**FSTL1, Uncharacterized protein, Gallus gallus**

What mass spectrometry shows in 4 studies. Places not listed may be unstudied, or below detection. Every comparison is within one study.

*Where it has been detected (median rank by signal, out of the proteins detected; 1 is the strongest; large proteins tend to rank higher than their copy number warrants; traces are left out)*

- chondrogenic micromass culture [no. 1900 of 5900 (1 study)]
- brain [no. 3000 of 6300 (1 study)]
- bursa of Fabricius (Gallus gallus with Reticuloendotheliosis virus) [no. 3100 of 5600 (1 study)]

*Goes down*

- chondrogenic micromass cultures from chicken embryonic limb bud chondroprogenitor cells | day 15 vs day 1 of chondrogenic culture | 3.1x (n=3)

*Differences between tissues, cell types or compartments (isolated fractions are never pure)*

- Gallus gallus embryo cells | migrasomes (collagen) vs cell body | 3.5x higher (n=3)